TRA2A (Transformer 2 alpha homolog) in Chlorocebus sabaeus [A0A0D9RNK1]

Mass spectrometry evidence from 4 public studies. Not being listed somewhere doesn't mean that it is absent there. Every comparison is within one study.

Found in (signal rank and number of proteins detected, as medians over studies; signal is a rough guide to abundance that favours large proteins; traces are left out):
* COS-7 cells — #1400 of 7900 (1 study)
* Vero E6 cells (Chlorocebus sabaeus with Severe acute respiratory syndrome coronavirus 2) — #1600 of 4400 (3 studies, 1600 to 3000)
* Vero E6 cells — #2200 of 5100 (2 studies, 1200 to 3300)